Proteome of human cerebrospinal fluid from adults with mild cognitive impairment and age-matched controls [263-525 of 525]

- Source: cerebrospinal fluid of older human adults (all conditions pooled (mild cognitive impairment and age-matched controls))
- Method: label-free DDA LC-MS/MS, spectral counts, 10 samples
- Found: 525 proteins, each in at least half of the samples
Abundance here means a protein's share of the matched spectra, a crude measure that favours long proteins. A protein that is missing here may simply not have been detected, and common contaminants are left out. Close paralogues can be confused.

gene_name	accession	protein	amount (ppm)
DPP7	Q9UHL4	Dipeptidyl peptidase 2	600
SOD2	P04179	Superoxide dismutase [Mn], mitochondrial	600
GOLM1	Q8NBJ4	Golgi membrane protein 1	590
COL1A1	P02452	Collagen alpha-1(I) chain	580
LRRC4/LRRC4C/LRRC4B	Q9HBW1	Leucine-rich repeat-containing protein 4	580
PCDH17	O14917	Protocadherin-17	570
LDHA/LDHC/LDHAL6A	P00338	L-lactate dehydrogenase A chain	560
NTRK2	Q16620	BDNF/NT-3 growth factors receptor	550
SCRG1	O75711	Scrapie-responsive protein 1	550
COLEC12	Q5KU26	Collectin-12	550
KLKB1	P03952	Plasma kallikrein	550
NPTX2	P47972	Neuronal pentraxin-2	550
ECM2	O94769	Extracellular matrix protein 2	550
RTN4RL2	Q86UN3	Reticulon-4 receptor-like 2	550
TYRO3	Q06418	Tyrosine-protein kinase receptor TYRO3	550
BPNT2	Q9NX62	Golgi-resident adenosine 3',5'-bisphosphate 3'-phosphatase	540
MARCKS	P29966	Myristoylated alanine-rich C-kinase substrate	540
TPP1	O14773	Tripeptidyl-peptidase 1	540
CPN2	P22792	Carboxypeptidase N subunit 2	530
WFIKKN2	Q8TEU8	WAP, Kazal, immunoglobulin, Kunitz and NTR domain-containing protein 2	530
THY1	P04216	Thy-1 membrane glycoprotein	530
DPP6	P42658	A-type potassium channel modulatory protein DPP6	530
CD44	P16070	CD44 antigen	530
PRCP	P42785	Lysosomal Pro-X carboxypeptidase	520
CTSL	P07711	Procathepsin L	520
VASN	Q6EMK4	Vasorin	520
MAN1A1	P33908	Mannosyl-oligosaccharide 1,2-alpha-mannosidase IA	510
NRXN2	P58401	Neurexin-2-beta	510
FGFR1	P11362	Fibroblast growth factor receptor 1	510
CLEC11A	Q9Y240	C-type lectin domain family 11 member A	510
APOL1	O14791	Apolipoprotein L1	500
PSAP	P07602	Prosaposin	500
GPR37	O15354	Prosaposin receptor GPR37	480
IGFBP4	P22692	Insulin-like growth factor-binding protein 4	480
NPDC1	Q9NQX5	Neural proliferation differentiation and control protein 1	480
ICAM5	Q9UMF0	Intercellular adhesion molecule 5	480
YWHAB/SFN/YWHAZ	P31946	14-3-3 protein beta/alpha	480
ITM2B	Q9Y287	Integral membrane protein 2B	480
IGLV3-9	A0A075B6K5	Immunoglobulin lambda variable 3-9	470
FGFR2	P21802	Fibroblast growth factor receptor 2	470
NXPH1	P58417	Neurexophilin-1	470
SUSD5	O60279	Sushi domain-containing protein 5	470
CADM2	Q8N3J6	Cell adhesion molecule 2	470
IGFALS	P35858	Insulin-like growth factor-binding protein complex acid labile subunit	470
LRP1	Q07954	Prolow-density lipoprotein receptor-related protein 1	470
SPON1	Q9HCB6	Spondin-1	470
PRELP	P51888	Prolargin	470
ATP6AP2	O75787	Renin receptor	460
AGRN	O00468	Agrin	460
TNR	Q92752	Tenascin-R	460
IGKV1-39/IGKV1D-39	P01597	Immunoglobulin kappa variable 1-39	460
HSP90B1/HSP90B2P	P14625	Endoplasmin	450
SPOCK2	Q92563	Testican-2	450
IGKV3-7/IGKV3D-7/IGKV3-15	A0A075B6H7	Probable non-functional immunoglobulin kappa variable 3-7	450
RTN4R	Q9BZR6	Reticulon-4 receptor	450
CNTNAP4	Q9C0A0	Contactin-associated protein-like 4	440
CD99L2	Q8TCZ2	CD99 antigen-like protein 2	440
SLC39A10	Q9ULF5	Zinc transporter ZIP10	440
CTSZ	Q9UBR2	Cathepsin Z	440
RARRES2	Q99969	Retinoic acid receptor responder protein 2	440
CTBS	Q01459	Di-N-acetylchitobiase	440
ADGRL1	O94910	Adhesion G protein-coupled receptor L1	430
OPCML	Q14982	Opioid-binding protein/cell adhesion molecule	420
VSTM2B	A6NLU5	V-set and transmembrane domain-containing protein 2B	420
FMOD	Q06828	Fibromodulin	420
CALM1/CALM2/CALM3/…	P0DP23	Calmodulin-1	410
LAMB2	P55268	Laminin subunit beta-2	410
MRC1	P22897	Macrophage mannose receptor 1	410
APOB	P04114	Apolipoprotein B-100	410
CPB2	Q96IY4	Carboxypeptidase B2	410
SPOCK3	Q9BQ16	Testican-3	400
LMAN2	Q12907	Vesicular integral-membrane protein VIP36	400
CNTNAP2	Q9UHC6	Contactin-associated protein-like 2	390
DCN	P07585	Decorin	390
LINGO1	Q96FE5	Leucine-rich repeat and immunoglobulin-like domain-containing nogo receptor-interacting protein 1	380
FSTL1	Q12841	Follistatin-related protein 1	380
IGHV5-51/IGHV5-10-1	A0A0C4DH38	Immunoglobulin heavy variable 5-51	380
IGLON5	A6NGN9	IgLON family member 5	380
PLXNB2	O15031	Plexin-B2	380
PI16	Q6UXB8	Peptidase inhibitor 16	380
EFNB2	P52799	Ephrin-B2	370
MOG	Q16653	Myelin-oligodendrocyte glycoprotein	370
CNTFR	P26992	Ciliary neurotrophic factor receptor subunit alpha	370
CD99	P14209	CD99 antigen	370
PCDH9	Q9HC56	Protocadherin-9	370
ST6GAL2	Q96JF0	Beta-galactoside alpha-2,6-sialyltransferase 2	360
PGRMC1	O00264	Membrane-associated progesterone receptor component 1	360
CCK	P06307	Cholecystokinin	360
C1RL	Q9NZP8	Complement C1r subcomponent-like protein	360
GALNT2	Q10471	Polypeptide N-acetylgalactosaminyltransferase 2	360
NECTIN1	Q15223	Nectin-1	360
GDI1/GDI2	P31150	Rab GDP dissociation inhibitor alpha	360
AEBP1/CPXM2	Q8IUX7	Adipocyte enhancer-binding protein 1	350
QDPR	P09417	Dihydropteridine reductase	350
DNASE2	O00115	Deoxyribonuclease-2-alpha	350
CTSH	P09668	Pro-cathepsin H	350
CADM1	Q9BY67	Cell adhesion molecule 1	350
RNASE4	P34096	Ribonuclease 4	350
GLDN	Q6ZMI3	Gliomedin	350
GPX3	P22352	Glutathione peroxidase 3	340
GDA	Q9Y2T3	Guanine deaminase	340
YWHAG	P61981	14-3-3 protein gamma	340
TREM2	Q9NZC2	Triggering receptor expressed on myeloid cells 2	340
SHBG	P04278	Sex hormone-binding globulin	340
MXRA7	P84157	Matrix-remodeling-associated protein 7	340
XYLT1	Q86Y38	Xylosyltransferase 1	340
LCP1/PLS3	P13796	Plastin-2	340
PTPRF	P10586	Receptor-type tyrosine-protein phosphatase F	330
SHISA6	Q6ZSJ9	Protein shisa-6	330
OAF	Q86UD1	Out at first protein homolog	330
IGHV3-15/IGHV3-73	A0A0B4J1V0	Immunoglobulin heavy variable 3-15	320
CBLN3	Q6UW01	Cerebellin-3	320
GPLD1	P80108	Phosphatidylinositol-glycan-specific phospholipase D	320
CPVL	Q9H3G5	Probable serine carboxypeptidase CPVL	320
PRG4	Q92954	Proteoglycan 4	320
ART3	Q13508	Ecto-ADP-ribosyltransferase 3	320
TCN2	P20062	Transcobalamin-2	320
NLGN2	Q8NFZ4	Neuroligin-2	320
NRP2	O60462	Neuropilin-2	320
HS6ST1/HS6ST3/HS6ST2	O60243	Heparan-sulfate 6-O-sulfotransferase 1	320
EFNA1	P20827	Ephrin-A1	310
HLA-B/HLA-H/HLA-E/…	P01889	HLA class I histocompatibility antigen, B alpha chain	310
APOM	O95445	Apolipoprotein M	300
SDF4	Q9BRK5	45 kDa calcium-binding protein	300
APOC2	P02655	Apolipoprotein C-II	290
EZR/MSN/RDX	P15311	Ezrin	290
EXTL2	Q9UBQ6	Exostosin-like 2	290
LAMC1	P11047	Laminin subunit gamma-1	290
CD59	P13987	CD59 glycoprotein	290
PRDX2	P32119	Peroxiredoxin-2	290
IGLV3-25/IGLV3-27	P01717	Immunoglobulin lambda variable 3-25	290
PLD4	Q96BZ4	5'-3' exonuclease PLD4	290
NPC2	P61916	NPC intracellular cholesterol transporter 2	290
GNPTG	Q9UJJ9	N-acetylglucosamine-1-phosphotransferase subunit gamma	280
FABP5	Q01469	Fatty acid-binding protein 5	280
ICAM2	P13598	Intercellular adhesion molecule 2	280
CTSF	Q9UBX1	Cathepsin F	270
ENPP5	Q9UJA9	Ectonucleotide pyrophosphatase/phosphodiesterase family member 5	270
IGLV1-51	P01701	Immunoglobulin lambda variable 1-51	270
PROC	P04070	Vitamin K-dependent protein C	270
FETUB	Q9UGM5	Fetuin-B	260
MAN2A2	P49641	Alpha-mannosidase 2x	260
IGLV8-61	A0A075B6I0	Immunoglobulin lambda variable 8-61	260
LFNG	Q8NES3	Beta-1,3-N-acetylglucosaminyltransferase lunatic fringe	260
IGKV3D-11/IGKV3-11	A0A0A0MRZ8	Immunoglobulin kappa variable 3D-11	260
EFEMP2	O95967	EGF-containing fibulin-like extracellular matrix protein 2	260
LBP	P18428	Lipopolysaccharide-binding protein	260
EPDR1	Q9UM22	Mammalian ependymin-related protein 1	250
C1QTNF5	Q9BXJ0	Complement C1q tumor necrosis factor-related protein 5	250
CALY	Q9NYX4	Neuron-specific vesicular protein calcyon	250
SELL	P14151	L-selectin	250
FUCA2	Q9BTY2	Plasma alpha-L-fucosidase	250
CDH15	P55291	Cadherin-15	250
GOLIM4	O00461	Golgi integral membrane protein 4	250
GSTP1	P09211	Glutathione S-transferase P	250
LYNX1	P0DP58	Ly-6/neurotoxin-like protein 1	240
FRZB	Q92765	Secreted frizzled-related protein 3	240
BTD	P43251	Biotinidase	240
C8G	P07360	Complement component C8 gamma chain	240
TAGLN	Q01995	Transgelin	240
YWHAE	P62258	14-3-3 protein epsilon	240
IGLV3-19	P01714	Immunoglobulin lambda variable 3-19	230
APCS	P02743	Serum amyloid P-component	230
HEXA	P06865	Beta-hexosaminidase subunit alpha	230
APOC1	P02654	Apolipoprotein C-I	230
IGKV1-27/IGKV1-8/IGKV1-9	A0A075B6S5	Immunoglobulin kappa variable 1-27	230
IGHV3-21/IGHV3-20/IGHV3-11/…	A0A0B4J1V1	Immunoglobulin heavy variable 3-21	220
CNTN4	Q8IWV2	Contactin-4	220
HJV/RGMA	Q6ZVN8	Hemojuvelin	220
CLSTN3	Q9BQT9	Calsyntenin-3	220
KIT	P10721	Mast/stem cell growth factor receptor Kit	210
GNS	P15586	N-acetylglucosamine-6-sulfatase	210
NDRG2	Q9UN36	Protein NDRG2	210
GAP43	P17677	Neuromodulin	210
IGHV3-49	A0A0A0MS15	Immunoglobulin heavy variable 3-49	210
AGA	P20933	N(4)-(beta-N-acetylglucosaminyl)-L-asparaginase	200
LGALS1	P09382	Galectin-1	200
LY6H	O94772	Lymphocyte antigen 6H	200
MANBA	O00462	Beta-mannosidase	200
CDH20/CDH7	Q9HBT6	Cadherin-20	200
GPR37L1	O60883	G-protein coupled receptor 37-like 1	200
FUCA1	P04066	Tissue alpha-L-fucosidase	200
PDGFB	P01127	Platelet-derived growth factor subunit B	200
TGFBR3	Q03167	Transforming growth factor beta receptor type 3	200
RCN1	Q15293	Reticulocalbin-1	200
TNXB	P22105	Tenascin-X	200
LTBP2	Q14767	Latent-transforming growth factor beta-binding protein 2	190
LAMP1	P11279	Lysosome-associated membrane glycoprotein 1	190
DDAH1	O94760	N(G),N(G)-dimethylarginine dimethylaminohydrolase 1	190
FBLN2	P98095	Fibulin-2	190
SH3BGRL3	Q9H299	SH3 domain-binding glutamic acid-rich-like protein 3	190
TNFRSF21	O75509	Tumor necrosis factor receptor superfamily member 21	190
F10	P00742	Coagulation factor X	190
ACYP2	P14621	Acylphosphatase-2	190
SEMA3G	Q9NS98	Semaphorin-3G	190
DSC2	Q02487	Desmocollin-2	180
LAMA2	P24043	Laminin subunit alpha-2	180
LAIR1	Q6GTX8	Leukocyte-associated immunoglobulin-like receptor 1	180
PILRA	Q9UKJ1	Paired immunoglobulin-like type 2 receptor alpha	180
DNER	Q8NFT8	Delta and Notch-like epidermal growth factor-related receptor	170
ITIH3	Q06033	Inter-alpha-trypsin inhibitor heavy chain H3	170
CAMK2A	Q9UQM7	Calcium/calmodulin-dependent protein kinase type II subunit alpha	170
OLFML3	Q9NRN5	Olfactomedin-like protein 3	160
FCGR2A/FCGR2B/FCGR2C	P12318	Low affinity immunoglobulin gamma Fc region receptor II-a	160
WBP2	Q969T9	WW domain-binding protein 2	160
GPC1	P35052	Glypican-1	160
PLD3	Q8IV08	5'-3' exonuclease PLD3	160
CACHD1	Q5VU97	VWFA and cache domain-containing protein 1	160
PPIB	P23284	Peptidyl-prolyl cis-trans isomerase B	160
ADGRB2	O60241	Adhesion G protein-coupled receptor B2	160
ADGRL3	Q9HAR2	Adhesion G protein-coupled receptor L3	160
BGN	P21810	Biglycan	160
SLITRK4	Q8IW52	SLIT and NTRK-like protein 4	160
FGFR4/FGFR3	P22455	Fibroblast growth factor receptor 4	160
CFL1/CFL2	P23528	Cofilin-1	150
ICOSLG	O75144	ICOS ligand	140
IGLV7-43	P04211	Immunoglobulin lambda variable 7-43	140
IGHD	P01880	Immunoglobulin heavy constant delta	140
QSOX2	Q6ZRP7	Sulfhydryl oxidase 2	130
DCC	P43146	Netrin receptor DCC	130
MSLN	Q13421	Mesothelin	130
PGK1/PGK2	P00558	Phosphoglycerate kinase 1	130
PVALB	P20472	Parvalbumin alpha	130
TMEM25	Q86YD3	Transmembrane protein 25	130
PEA15	Q15121	Astrocytic phosphoprotein PEA-15	130
PFN1	P07737	Profilin-1	130
SORT1	Q99523	Sortilin	130
PVR	P15151	Poliovirus receptor	130
ELN	P15502	Elastin	130
AXL	P30530	Tyrosine-protein kinase receptor UFO	120
IGLV3-10	A0A075B6K4	Immunoglobulin lambda variable 3-10	120
GGH	Q92820	Gamma-glutamyl hydrolase	120
JAM2	P57087	Junctional adhesion molecule B	120
HTRA1	Q92743	Serine protease HTRA1	120
HABP2	Q14520	Factor VII-activating protease	120
SCN3B	Q9NY72	Sodium channel regulatory subunit beta-3	120
PCMT1	P22061	Protein-L-isoaspartate(D-aspartate) O-methyltransferase	120
EFCAB14	O75071	EF-hand calcium-binding domain-containing protein 14	120
IGF2	P01344	Insulin-like growth factor 2	100
IGKV1-16	P04430	Immunoglobulin kappa variable 1-16	100
MANSC1	Q9H8J5	MANSC domain-containing protein 1	97
XXYLT1	Q8NBI6	Xyloside xylosyltransferase 1	96
PCSK1	P29120	Neuroendocrine convertase 1	96
ESAM	Q96AP7	Endothelial cell-selective adhesion molecule	96
CAMK2B/CAMK2G	Q13554	Calcium/calmodulin-dependent protein kinase type II subunit beta	95
HSP90AA1	P07900	Heat shock protein HSP 90-alpha	95
JCHAIN	P01591	Immunoglobulin J chain	95
CXCL12	P48061	Stromal cell-derived factor 1	95
CELSR2	Q9HCU4	Cadherin EGF LAG seven-pass G-type receptor 2	94
PCDH7	O60245	Protocadherin-7	94
DNAH5	Q8TE73	Dynein axonemal heavy chain 5	94
SULF2	Q8IWU5	Extracellular sulfatase Sulf-2	92
GLIPR2	Q9H4G4	Golgi-associated plant pathogenesis-related protein 1	92
MESD	Q14696	LRP chaperone MESD	91
NXPH4	O95158	Neurexophilin-4	91
GALNT7	Q86SF2	N-acetylgalactosaminyltransferase 7	91
HEG1	Q9ULI3	Protein HEG homolog 1	91
LTBP1	Q14766	Latent-transforming growth factor beta-binding protein 1	91
FRRS1L	Q9P0K9	DOMON domain-containing protein FRRS1L	90
CBLN1	P23435	Cerebellin-1	90
MGAT1	P26572	Alpha-1,3-mannosyl-glycoprotein 2-beta-N-acetylglucosaminyltransferase	90
CAP1	Q01518	Adenylyl cyclase-associated protein 1	88
PCDHAC2	Q9Y5I4	Protocadherin alpha-C2	88